Rattus norvegicus Importin 5 (Ipo5)

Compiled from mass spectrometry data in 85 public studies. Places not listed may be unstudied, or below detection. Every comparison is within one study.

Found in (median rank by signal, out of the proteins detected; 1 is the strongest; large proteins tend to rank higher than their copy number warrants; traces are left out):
* spermatids | no. 28 of 4200 (1 study)
* spermatocytes | no. 51 of 4300 (1 study)
* cardiomyocyte-neuron co-culture | no. 96 of 2500 (1 study)
* testis | no. 160 of 4400 (2 studies, 140 to 180)
* cardiac fibroblasts | no. 150 of 2800 (1 study)
* Sertoli cells | no. 200 of 4400 (1 study)
* C6 cells | no. 94 of 770 (1 study)
* neurointermediate lobe of pituitary | no. 290 of 7400 (2 studies, 260 to 320)
* oligodendrocyte precursor cells | no. 220 of 3400 (1 study)
* RCS cells | no. 220 of 3400 (1 study)
* astrocytes | no. 180 of 2200 (2 studies, 150 to 220)
* cardiomyocytes | no. 260 of 4200 (2 studies, 170 to 360)
* heart primordium | no. 480 of 7200 (1 study)
* INS-1E cells | no. 520 of 6300 (2 studies, 380 to 660)
* ovary | no. 330 of 2400 (1 study)
* thymus | no. 420 of 3800 (1 study)
* primitive heart tube | no. 580 of 7100 (1 study)
* INS-1 cells | no. 500 of 5000 (1 study)
* PC12 cells | no. 450 of 3700 (2 studies, 210 to 690)
* cultured neuronal cells | no. 680 of 6300 (1 study)
* left atrium | no. 640 of 5600 (1 study)
* right atrium | no. 660 of 5700 (1 study)
* prostate | no. 580 of 3900 (1 study)
* heart left ventricle | no. 550 of 3300 (4 studies, 310 to 1100)
* biotube graft | no. 380 of 1600 (1 study)
* blood | no. 360 of 1400 (1 study)
* left ventricle | no. 740 of 5400 (1 study)
* frontal cortex | no. 790 of 5800 (2 studies, 540 to 1000)
* cortical neurons | no. 600 of 3300 (2 studies, 280 to 920)
* right ventricle | no. 780 of 5300 (1 study)
* lung | no. 950 of 7600 (2 studies, 900 to 1000)
* neocortex | no. 660 of 3300 (1 study)
* plantaris muscle | no. 390 of 1100 (1 study)
* NR8383 cells | no. 980 of 6000 (1 study)
* heart | no. 840 of 4200 (9 studies, middle half 740 to 920)
* medial amygdala | no. 890 of 4500 (1 study)
* trigeminal ganglion | no. 960 of 4800 (1 study)
* skeletal muscle | no. 860 of 3400 (1 study)
* cerebral cortex | no. 930 of 3900 (1 study)
* R28 cells | no. 990 of 4200 (1 study)
* hippocampus | no. 1000 of 4400 (9 studies, middle half 670 to 1200)
* nucleus accumbens | no. 1200 of 5900 (2 studies, 970 to 1500)
* cerebrospinal fluid | no. 530 of 990 (1 study)
* medial prefrontal cortex | no. 1200 of 4500 (1 study)
* spinal cord | no. 1600 of 6700 (2 studies, 1200 to 2100)
* bone marrow mesenchymal stromal cells | no. 1800 of 7300 (1 study)
* brain | no. 1300 of 3300 (5 studies, 670 to 1700)
* cochlea | no. 1000 of 2000 (1 study)
* kidney | no. 2000 of 7300 (3 studies, 1800 to 2700)
* colon | no. 1000 of 1800 (1 study)
* cerebellum molecular layer | no. 1900 of 5100 (1 study)
* cerebellar white matter | no. 1900 of 4900 (1 study)
* primary hepatocytes | no. 1400 of 2200 (1 study)
* liver | no. 1800 of 3700 (7 studies, 760 to 2500)
* atrial cardiomyocytes | no. 2400 of 4400 (1 study)
* submandibular gland | no. 2600 of 4700 (1 study)
* kidney tubules | no. 4000 of 5900 (1 study)
* glomerulus | no. 4100 of 6200 (1 study)

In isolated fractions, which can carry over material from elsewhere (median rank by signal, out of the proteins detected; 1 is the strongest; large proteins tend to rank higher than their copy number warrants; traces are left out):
* L6 myoblasts, membranes | no. 200 of 6200 (1 study)
* cultured neuronal cells, culture medium | no. 160 of 2900 (1 study)
* neonatal ventricular myocytes, culture medium | no. 120 of 620 (1 study)
* INS-1E cells, cytoplasm | no. 520 of 6800 (1 study)
* frontal cortex, synaptosomes | no. 700 of 6700 (1 study)
* INS-1E cells, membranes | no. 1000 of 9300 (1 study)
* INS-1E cells, nucleus | no. 1400 of 9300 (1 study)
* liver, microsomes | no. 1500 of 5400 (1 study)

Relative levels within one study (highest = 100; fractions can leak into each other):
* testis 100, skeletal muscle 16, lung 13, kidney 7
* fractions of INS-1E cells: cytoplasm 100, whole 57, nucleus 35, membranes 34

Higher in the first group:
* angiotumoroid (tumor cells plus microvascular fragments) vs microvascular fragment spheroid — angiotumoroids of primary rat breast tumor cells co-cultured with adipose-derived microvascular fragments in low-attachment culture vs spheroids of rat adipose-derived microvascular fragments grown in low-attachment culture — 1.6× (n=4)

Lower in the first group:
* 3 days of differentiation vs undifferentiated myoblasts — membrane-enriched fraction of rat L6 myoblast cell line differentiated into myotubes — 1.4× (n=3)
* 7-day myotubes vs undifferentiated myoblasts — membrane-enriched fraction of rat L6 myoblast cell line differentiated into myotubes — 1.7× (n=3)

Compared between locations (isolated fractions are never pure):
* brain vs liver — Rattus norvegicus — 2.7× higher (n=3)
* defect callus with scaffold vs contralateral bone, diabetic rats, 21 days — femoral bone tissue of rats — 1.8× lower (n=4)
* membrane fraction vs total lysate — Rattus norvegicus INS-1E cells — 2× lower (n=3)
* nucleus vs total lysate — Rattus norvegicus INS-1E cells — 1.7× lower (n=3)
* lung vs kidney — Rattus norvegicus — 1.8× higher (n=4)
* leg muscle vs kidney — Rattus norvegicus — 2.6× higher (n=4)
* testis vs kidney — Rattus norvegicus — 15× higher (n=4)
* testis vs liver — Rattus norvegicus — 10× higher (n=3)